LOC100305932 Ferredoxin in Glycine max

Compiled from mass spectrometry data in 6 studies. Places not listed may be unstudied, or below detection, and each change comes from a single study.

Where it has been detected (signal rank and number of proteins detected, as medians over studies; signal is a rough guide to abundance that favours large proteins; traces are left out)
leaf: #98 of 1800 (4 studies, 52 to 170)
leaf (Glycine max with Tetranychus urticae): #100 of 840 (1 study)
alternative protein food: #1800 of 4300 (1 study)
root: #2500 of 5500 (1 study)

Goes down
Tetranychus urticae infestation (21 days) vs not infested, in leaves of soybean plants (Glycine max): 2.2-fold (n=3)